## groES, Co-chaperonin GroES in Bacillus subtilis [P28599]

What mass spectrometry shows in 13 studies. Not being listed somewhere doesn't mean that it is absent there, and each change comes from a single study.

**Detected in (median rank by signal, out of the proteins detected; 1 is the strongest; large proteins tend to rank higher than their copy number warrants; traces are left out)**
spores and germinating cells  rank 48 of 1500 (1 study)
cultured cells  rank 110 of 1700 (8 studies, middle half 73 to 220)
spores  rank 190 of 1500 (2 studies, 170 to 200)

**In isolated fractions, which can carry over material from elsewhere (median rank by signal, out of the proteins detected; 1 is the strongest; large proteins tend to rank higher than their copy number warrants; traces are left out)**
cultured cells, soluble fraction  rank 14 of 1700 (1 study)
cultured cells, cytosol  rank 82 of 930 (2 studies, 46 to 120)

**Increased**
Bacillus subtilis PY79 wild-type cells; 3% ethanol (60 min) vs untreated: 5.7x (n=3)
Bacillus subtilis PY79 cells with clean deletion of rsbRA-rsbS and all other stressosome components; 3% ethanol (60 min) vs untreated, in stressosome deletion strain: 15x (n=3)
Bacillus subtilis PY79 cells with stop codons in rsbRA and rsbS and deletion of other stressosome components; 3% ethanol (60 min) vs untreated, in rsbRA/rsbS stop-codon strain: 20x (n=3)
Bacillus subtilis cultures grown in LB medium at 37 °C; 15 min at 54 °C vs before heat shock, wild type: 20x (n=3)
Bacillus subtilis cultures grown in LB medium at 37 °C; 30 min at 54 °C vs before heat shock, wild type: 22x (n=3)
Bacillus subtilis cultures grown in LB medium at 37 °C; 60 min at 54 °C vs before heat shock, wild type: 18x (n=3)
Bacillus subtilis cultures grown in LB medium at 37 °C; 15 min at 54 °C vs before heat shock, ymcA deletion: 7.5x (n=3); this study has 3 more such comparisons
Bacillus subtilis 168 cells grown in LB; transition phase vs late exponential phase, (p)ppGpp0 mutant: 5.7x (n=4)
Bacillus subtilis 168 cells grown in LB; transition phase vs late exponential phase, (p)ppGpp0 ymcA double mutant: 2.8x (n=4)
Bacillus subtilis 168 cells grown in LB; ymcA deletion vs wild type, late exponential phase: 1.9x (n=4)